GAMT, Guanidinoacetate N-methyltransferase, Bos taurus

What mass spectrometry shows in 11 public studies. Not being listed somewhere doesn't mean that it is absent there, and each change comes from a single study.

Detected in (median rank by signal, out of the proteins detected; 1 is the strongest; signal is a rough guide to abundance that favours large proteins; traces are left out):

- kidney — #450 of 5200 (1 study)
- submandibular gland — #510 of 3100 (1 study)
- skeletal muscle — #290 of 940 (1 study)
- liver — #260 of 720 (1 study)
- longissimus thoracis muscle — #380 of 600 (1 study)
- rumen epithelium — #1600 of 3000 (1 study)
- anterior pituitary — #2100 of 3800 (1 study)
- arcuate nucleus — #2800 of 4300 (1 study)
- testis — #3000 of 4400 (1 study)

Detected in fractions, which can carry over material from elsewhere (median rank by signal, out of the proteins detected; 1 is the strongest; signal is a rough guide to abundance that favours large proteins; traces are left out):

- liver, membranes — #160 of 1000 (1 study)

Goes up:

- heat inactivation after EV depletion vs no heat inactivation [small extracellular vesicles isolated by ultracentrifugation from foetal bovine serum]: 3-fold (n=3)
- heat inactivation after EV depletion vs heat inactivation before EV depletion [small extracellular vesicles isolated by ultracentrifugation from foetal bovine serum]: 1.9-fold (n=3)